== larp4aa (La ribonucleoprotein 4Aa) in Danio rerio ==

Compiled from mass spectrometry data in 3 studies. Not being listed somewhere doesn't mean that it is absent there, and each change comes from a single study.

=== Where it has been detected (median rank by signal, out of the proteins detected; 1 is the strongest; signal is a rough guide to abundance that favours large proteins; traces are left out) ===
larval trunk | rank 510 of 5700 (1 study)
ventricle | rank 2500 of 5000 (1 study)
atrium | rank 2800 of 5300 (1 study)
PAC2 cells | rank 3500 of 6400 (1 study)

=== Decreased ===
day 14 (stationary phase) vs day 8 (exponential phase) [zebrafish PAC2 embryonic cell line cultured cells]: 1.7x (n=4)
day 28 (late stationary phase) vs day 4 (early exponential phase) [zebrafish PAC2 embryonic cell line cultured cells]: 2.5x (n=3)
day 18 (early stationary phase) vs day 7 (mid-exponential phase) [zebrafish PAC2 embryonic cell line cultured cells]: 1.5x (n=3)